## Ywhaz 14-3-3 protein zeta/delta in Mus musculus [P63101] (entries 1 to 224 of 673)

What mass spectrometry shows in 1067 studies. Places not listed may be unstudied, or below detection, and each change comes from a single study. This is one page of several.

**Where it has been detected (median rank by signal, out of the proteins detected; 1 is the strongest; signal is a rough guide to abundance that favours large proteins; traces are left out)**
- mini-oocytes [no. 2 of 6000 (1 study)]
- hippocampal graft (Homo sapiens with Mus musculus) [no. 7 of 7600 (1 study)]
- hippocampal CA pyramidal cell layer [no. 5 of 3800 (1 study)]
- cortico-hippocampal neurons [no. 6 of 3800 (1 study)]
- frontal cortex [no. 7 of 4200 (3 studies, 5 to 29)]
- hepatoma cells [no. 11 of 8600 (1 study)]
- dentate gyrus granule cell layer [no. 9 of 3700 (1 study)]
- bone marrow inflammatory monocytes [no. 14 of 6700 (1 study)]
- cortical GFP-negative cells [no. 12 of 3900 (2 studies, 11 to 13)]
- medial prefrontal cortex [no. 10 of 2400 (1 study)]
- spleen T cells [no. 12 of 3300 (1 study)]
- cone photoreceptors [no. 7 of 1100 (1 study)]
- lung adenocarcinoma cells [no. 16 of 5500 (1 study)]
- paw skin [no. 18 of 6900 (2 studies, 12 to 25)]
- cultured hippocampal neurons [no. 15 of 4400 (1 study)]
- C2C12 cells [no. 16 of 4900 (3 studies, 15 to 91)]
- striatum [no. 16 of 4700 (11 studies, middle half 14 to 18)]
- cortical cultures (Mus musculus with Human alphaherpesvirus 1) [no. 15 of 4100 (1 study)]
- hypothalamus [no. 15 of 3900 (9 studies, middle half 11 to 25)]
- midbrain [no. 19 of 5100 (1 study)]
- full-grown oocytes [no. 16 of 3200 (2 studies, 10 to 21)]
- cortex [no. 14 of 2500 (5 studies, 7 to 55)]
- mast cells [no. 23 of 6600 (1 study)]
- splenic marginal zone B cells [no. 21 of 4900 (1 study)]
- marginal zone B cells [no. 21 of 4900 (1 study)]
- peritoneal macrophages [no. 25 of 6800 (1 study)]
- nucleus accumbens [no. 12 of 1700 (4 studies, 10 to 14)]
- preMegE bone marrow progenitors [no. 20 of 4200 (1 study)]
- C2C12 myoblasts [no. 13 of 1700 (1 study)]
- cortical neurons [no. 22 of 4900 (9 studies, middle half 19 to 25)]
- cerebral cortex [no. 21 of 4400 (16 studies, middle half 16 to 43)]
- spinal cord macrophages [no. 29 of 8400 (1 study)]
- embryonic cerebral cortex [no. 25 of 6200 (2 studies, 10 to 40)]
- pancreatic cancer cells [no. 27 of 7100 (1 study)]
- brain [no. 22 of 4400 (48 studies, middle half 13 to 33)]
- hippocampus [no. 21 of 4000 (50 studies, middle half 12 to 38)]
- caudate putamen [no. 13 of 1500 (1 study)]
- primary neurons [no. 24 of 5000 (2 studies, 22 to 27)]
- microglia [no. 26 of 5600 (10 studies, middle half 21 to 59)]
- pancreatic epithelial cells [no. 26 of 5400 (1 study)]
- round spermatids [no. 28 of 6100 (2 studies, 21 to 36)]
- MEF cells [no. 27 of 5100 (1 study)]
- peripheral nerve [no. 21 of 2900 (1 study)]
- iKras PDAC cells [no. 28 of 5100 (1 study)]
- peritoneal mast cells [no. 27 of 4700 (1 study)]
- motor cortex [no. 18 of 2100 (1 study)]
- Hepa 1-6 cells [no. 32 of 6100 (2 studies, 23 to 40)]
- thalamus [no. 29 of 5200 (2 studies, 18 to 40)]
- granulosa cells [no. 23 of 3200 (1 study)]
- thymus [no. 36 of 7800 (3 studies, 20 to 52)]
- CD4+ T cells [no. 32 of 6100 (9 studies, middle half 24 to 65)]
- GT1-7 cells [no. 25 of 3700 (1 study)]
- olfactory bulb [no. 25 of 3600 (3 studies, 5 to 30)]
- Paneth cells [no. 28 of 4600 (1 study)]
- Paneth cells (Mus musculus with Salmonella enterica) [no. 28 of 4600 (1 study)]
- cortical cultures [no. 22 of 2700 (2 studies, 14 to 29)]
- cardiac outflow tract [no. 33 of 6200 (1 study)]
- 2-cell embryo [no. 18 of 1800 (2 studies, 17 to 19)]
- germinal vesicle oocytes [no. 26 of 3800 (2 studies, 17 to 35)]
- neuroblastoma tumor [no. 38 of 8200 (2 studies, 36 to 41)]
- 8-cell embryo [no. 18 of 1900 (4 studies, 15 to 40)]
- morula [no. 21 of 2400 (4 studies, 14 to 32)]
- corpus callosum [no. 30 of 5100 (2 studies, 14 to 47)]
- C2C12 myotubes [no. 26 of 3700 (4 studies, 4 to 150)]
- mixed forebrain culture [no. 25 of 3300 (1 study)]
- embryo [no. 32 of 5400 (2 studies, 27 to 37)]
- RIL-175 cells [no. 19 of 1900 (1 study)]
- circle of Willis [no. 28 of 4000 (1 study)]
- cortical neurons (Mus musculus with West Nile virus) [no. 31 of 4800 (1 study)]
- MutuDC cells [no. 36 of 6400 (1 study)]
- 1-cell embryo [no. 20 of 2000 (2 studies, 18 to 23)]
- forebrain excitatory neurons [no. 33 of 4700 (1 study)]
- Neuro-2a cells [no. 35 of 5200 (4 studies, 18 to 66)]
- splenic CD4+ T cells [no. 20 of 1700 (1 study)]
- abscess interface (Mus musculus with Staphylococcus aureus) [no. 23 of 2200 (1 study)]
- 4-cell embryo [no. 20 of 1700 (4 studies, 15 to 34)]
- MII oocytes [no. 30 of 3800 (4 studies, 21 to 86)]
- testis [no. 34 of 4800 (10 studies, middle half 22 to 48)]
- tenocytes [no. 40 of 6200 (1 study)]
- spleen [no. 40 of 6100 (13 studies, middle half 31 to 64)]
- 3T3-L1 adipocytes [no. 28 of 3000 (1 study)]
- sciatic nerve [no. 38 of 5500 (6 studies, 10 to 110)]
- metaphase II oocytes [no. 21 of 1600 (1 study)]
- ventral mesencephalon [no. 20 of 1500 (1 study)]
- stomach [no. 46 of 7700 (3 studies, 46 to 64)]
- bone marrow monocytes [no. 34 of 4100 (1 study)]
- naive CD8+ T cells [no. 36 of 4700 (2 studies, 24 to 49)]
- Hoxb8 progenitor cells [no. 37 of 4800 (1 study)]
- pancreatic islets [no. 40 of 5500 (7 studies, 15 to 230)]
- large intestine [no. 47 of 7300 (1 study)]
- pluripotent stem cells [no. 47 of 7000 (1 study)]
- spermatogonia [no. 44 of 5900 (2 studies, 29 to 58)]
- CGR8 cells [no. 44 of 6000 (1 study)]
- pre-B cells [no. 32 of 3000 (2 studies, 11 to 52)]
- brain interstitial fluid [no. 13 of 510 (1 study)]
- nucleus pulposus [no. 38 of 4300 (1 study)]
- oocytes [no. 26 of 2000 (9 studies, middle half 23 to 31)]
- cultured microglia [no. 49 of 7000 (1 study)]
- sperm [no. 38 of 4200 (3 studies, 27 to 170)]
- Hoxb8-derived neutrophils [no. 37 of 3900 (1 study)]
- cancer-associated fibroblasts [no. 44 of 5500 (1 study)]
- Pfa1 cells [no. 38 of 4100 (1 study)]
- medial forebrain bundle [no. 23 of 1500 (1 study)]
- forearm bone [no. 48 of 6400 (1 study)]
- preCFU-E bone marrow progenitors [no. 40 of 4400 (1 study)]
- posterior presomitic mesoderm [no. 53 of 7400 (1 study)]
- cerebellum [no. 36 of 3400 (13 studies, middle half 25 to 52)]
- neural stem cells [no. 37 of 3600 (4 studies, 18 to 42)]
- AML12 cells [no. 40 of 4100 (3 studies, 32 to 42)]
- gonadal white adipocytes [no. 55 of 7600 (1 study)]
- dorsal root ganglion [no. 56 of 7900 (3 studies, 39 to 85)]
- spinal cord [no. 37 of 3300 (6 studies, 18 to 99)]
- hippocampal neurons [no. 56 of 7300 (2 studies, 48 to 63)]
- T cells [no. 46 of 5100 (4 studies, 21 to 260)]
- pelvis [no. 52 of 6100 (1 study)]
- brainstem [no. 47 of 5000 (2 studies, 32 to 62)]
- kidney abscess (Mus musculus with Staphylococcus aureus) [no. 31 of 2100 (1 study)]
- glomeruli [no. 67 of 9700 (1 study)]
- lung neutrophils [no. 44 of 4000 (2 studies, 33 to 54)]
- kidney cortex [no. 29 of 1800 (1 study)]
- orthotopic ovarian tumor [no. 21 of 930 (1 study)]
- peritoneal exudate cells [no. 48 of 4700 (1 study)]
- leukemia stem cells [no. 54 of 6100 (2 studies, 52 to 57)]
- mesangial cells [no. 42 of 3500 (1 study)]
- spermatocytes [no. 60 of 7000 (1 study)]
- kidney medullary cells [no. 47 of 4200 (1 study)]
- γδT17 cells [no. 57 of 6100 (1 study)]
- pericytes [no. 52 of 5000 (1 study)]
- neural retina [no. 58 of 6200 (2 studies, 43 to 73)]
- prefrontal cortex [no. 56 of 5600 (4 studies, 32 to 84)]
- NIH-3T3 cells [no. 48 of 4100 (10 studies, middle half 28 to 100)]
- lung [no. 53 of 5000 (22 studies, middle half 33 to 93)]
- colon crypt stem cells [no. 30 of 1600 (1 study)]
- mIMCD-3 cells [no. 54 of 5100 (2 studies, 47 to 60)]
- RAW264.7 cells (Mus musculus with Streptococcus suis) [no. 40 of 2800 (1 study)]
- blastocyst [no. 49 of 4200 (5 studies, 13 to 89)]
- splenic red pulp macrophages [no. 61 of 6400 (1 study)]
- T-cell blasts [no. 49 of 4100 (1 study)]
- spleen B cells [no. 59 of 5900 (2 studies, 57 to 61)]
- calvarial osteoblasts [no. 54 of 4800 (1 study)]
- late 2-cell embryo [no. 58 of 5200 (2 studies, 33 to 82)]
- anterior presomitic mesoderm [no. 69 of 7500 (1 study)]
- rod photoreceptors [no. 26 of 1100 (1 study)]
- colon tuft cells [no. 23 of 830 (1 study)]
- head [no. 61 of 5800 (1 study)]
- prostate [no. 45 of 3100 (2 studies, 44 to 46)]
- cortical thymic epithelial cells [no. 44 of 2900 (1 study)]
- induced regulatory T cells [no. 50 of 3800 (1 study)]
- LM3 cells [no. 62 of 5800 (1 study)]
- late 1-cell embryo [no. 60 of 5200 (2 studies, 34 to 85)]
- glomerular endothelial cells [no. 52 of 4000 (1 study)]
- CT26 cells [no. 38 of 2100 (1 study)]
- bone marrow-derived dendritic cells [no. 44 of 2900 (2 studies, 41 to 48)]
- activated T cells [no. 40 of 2300 (1 study)]
- bEnd.3 cells [no. 62 of 5300 (2 studies, 51 to 73)]
- middle cerebral artery [no. 28 of 1100 (1 study)]
- ovary [no. 71 of 6900 (2 studies, 68 to 74)]
- CD8+ T cells [no. 69 of 6500 (15 studies, middle half 34 to 98)]
- calvaria [no. 58 of 4600 (1 study)]
- KPK cells [no. 52 of 3700 (1 study)]
- B cells [no. 67 of 6000 (3 studies, 35 to 180)]
- colon absorptive progenitor cells [no. 35 of 1600 (1 study)]
- hematopoietic stem cells [no. 34 of 1500 (3 studies, 28 to 36)]
- fetal liver HSPCs [no. 54 of 3800 (1 study)]
- bone marrow stromal cells [no. 25 of 800 (1 study)]
- hematopoietic progenitor cells [no. 72 of 6600 (1 study)]
- bone marrow neutrophils [no. 55 of 3700 (4 studies, 34 to 80)]
- alveolar macrophages [no. 57 of 4000 (1 study)]
- liver endothelial cells [no. 58 of 4100 (1 study)]
- kidney glomerulus [no. 85 of 8800 (1 study)]
- cytotoxic T cells [no. 74 of 6600 (5 studies, 37 to 90)]
- bone marrow [no. 47 of 2600 (5 studies, 15 to 76)]
- BV-2 cells [no. 71 of 6000 (5 studies, 42 to 110)]
- lung tumor-derived cells [no. 39 of 1800 (1 study)]
- podocytes [no. 68 of 5500 (2 studies, 59 to 77)]
- AML cells [no. 69 of 5600 (1 study)]
- bone marrow-derived dendritic cells (Mus musculus with Murine coronavirus) [no. 47 of 2600 (1 study)]
- small intestine [no. 68 of 5200 (3 studies, 24 to 100)]
- back skin [no. 57 of 3600 (1 study)]
- skin fibroblasts [no. 70 of 5400 (1 study)]
- colon enterocytes [no. 37 of 1500 (1 study)]
- activated splenocytes [no. 68 of 5000 (1 study)]
- somites [no. 83 of 7500 (1 study)]
- NCU10K cells [no. 58 of 3600 (1 study)]
- retina [no. 54 of 3000 (16 studies, middle half 38 to 98)]
- renal proximal tubule cells [no. 44 of 2000 (1 study)]
- MPC3 cells [no. 50 of 2500 (1 study)]
- intestinal dendritic cells [no. 24 of 580 (1 study)]
- hippocampal slice culture [no. 42 of 1800 (1 study)]
- somatosensory cortex [no. 16 of 250 (1 study)]
- neocortex [no. 73 of 5100 (1 study)]
- preosteoclasts [no. 76 of 5600 (1 study)]
- distal colon [no. 79 of 6000 (1 study)]
- natural killer cells [no. 69 of 4600 (2 studies, 50 to 88)]
- LSK hematopoietic stem and progenitor cells [no. 40 of 1500 (1 study)]
- sublingual gland [no. 64 of 3900 (1 study)]
- retinal progenitor cells [no. 71 of 4700 (1 study)]
- suprachiasmatic nucleus [no. 40 of 1500 (1 study)]
- cochlea [no. 37 of 1300 (1 study)]
- proximal colon [no. 80 of 5900 (1 study)]
- colon secretory progenitor cells [no. 35 of 1100 (1 study)]
- Ba/F3 cells [no. 73 of 4900 (3 studies, 48 to 110)]
- lung tumor [no. 74 of 5000 (2 studies, 69 to 80)]
- astrocytes [no. 88 of 6800 (2 studies, 68 to 110)]
- skin [no. 56 of 2600 (4 studies, 49 to 80)]
- intestinal epithelial cells [no. 93 of 7300 (1 study)]
- MIN6 cells [no. 82 of 5600 (2 studies, 79 to 85)]
- brain endothelial cells [no. 61 of 3100 (7 studies, 22 to 150)]
- blood progenitor cells [no. 100 of 8300 (1 study)]
- activated B cells [no. 97 of 7800 (2 studies, 69 to 120)]
- blood basophils [no. 67 of 3700 (1 study)]
- naive CD4+ T cells [no. 65 of 3500 (4 studies, 17 to 1300)]
- cortical projection neurons [no. 42 of 1400 (1 study)]
- submandibular gland [no. 70 of 3900 (1 study)]
- reprogrammed hepatocytes [no. 70 of 3800 (1 study)]
- dentate gyrus [no. 70 of 3800 (2 studies, 40 to 100)]
- cerebral microvessels [no. 55 of 2300 (1 study)]
- inhibitory forebrain neurons [no. 71 of 3800 (1 study)]
- colon [no. 68 of 3400 (11 studies, middle half 50 to 79)]
- intestinal organoids [no. 79 of 4600 (3 studies, 59 to 380)]
- pancreatic cancer organoids [no. 84 of 5100 (1 study)]
- forepaw [no. 70 of 3500 (1 study)]
- liver-recruited macrophages [no. 81 of 4600 (1 study)]
- osteoclasts [no. 70 of 3400 (1 study)]